**Rattus norvegicus 40S ribosomal protein S12 (LOC103692210) [A0A8I6G807]**

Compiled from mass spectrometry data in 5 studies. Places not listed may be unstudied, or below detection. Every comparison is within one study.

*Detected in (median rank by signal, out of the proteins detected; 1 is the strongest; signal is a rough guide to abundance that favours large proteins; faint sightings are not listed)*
- NR8383 cells | no. 240 of 6000 (1 study)
- frontal cortex | no. 700 of 4800 (1 study)
- cerebellum molecular layer | no. 2600 of 5100 (1 study)
- heart left ventricle | no. 2100 of 3300 (1 study)
- cerebellar white matter | no. 3000 of 4900 (1 study)
- testis | no. 3400 of 5600 (1 study)